Chlorocebus sabaeus Cyclin G associated kinase (GAK) [A0A0D9RS60]

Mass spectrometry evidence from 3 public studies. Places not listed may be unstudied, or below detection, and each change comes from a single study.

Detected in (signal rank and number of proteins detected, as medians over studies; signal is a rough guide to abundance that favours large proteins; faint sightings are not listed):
  Vero E6 cells (Chlorocebus sabaeus with Severe acute respiratory syndrome coronavirus 2) | no. 1500 of 3400 (2 studies, 750 to 2300)
  Vero E6 cells | no. 1700 of 4000 (1 study)
  COS-7 cells | no. 3300 of 7900 (1 study)